== Trypanosoma cruzi Tc00.1047053508299.20, Mitochondrial carrier protein ==

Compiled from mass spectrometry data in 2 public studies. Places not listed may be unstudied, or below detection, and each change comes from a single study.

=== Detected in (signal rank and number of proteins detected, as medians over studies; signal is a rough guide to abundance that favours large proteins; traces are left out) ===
• amastigotes  #370 of 4700 (1 study)
• trypomastigotes  #340 of 3400 (1 study)
• epimastigotes  #680 of 7500 (1 study)
• cultured cells  #940 of 1900 (1 study)
• cultured cells  #1000 of 1900 (1 study)